Chlamydomonas reinhardtii CHLRE_08g372100v5 (Uncharacterized protein)

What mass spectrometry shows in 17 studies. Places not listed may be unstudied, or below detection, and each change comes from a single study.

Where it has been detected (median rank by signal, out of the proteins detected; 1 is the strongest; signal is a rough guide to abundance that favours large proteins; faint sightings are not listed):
* cultured cells  no. 34 of 2600 (12 studies, middle half 27 to 85)

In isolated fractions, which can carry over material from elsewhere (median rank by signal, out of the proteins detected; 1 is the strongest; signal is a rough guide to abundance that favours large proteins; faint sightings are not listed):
* cultured cells, membranes  no. 23 of 1800 (1 study)
* cultured cells, thylakoids  no. 85 of 2200 (1 study)
* cilia  no. 120 of 1100 (1 study)
* cultured cells, cilia  no. 150 of 820 (1 study)
* thylakoids, BN-PAGE gel region  no. 200 of 820 (1 study)
* cultured cells, thylakoid membranes  no. 270 of 1300 (1 study)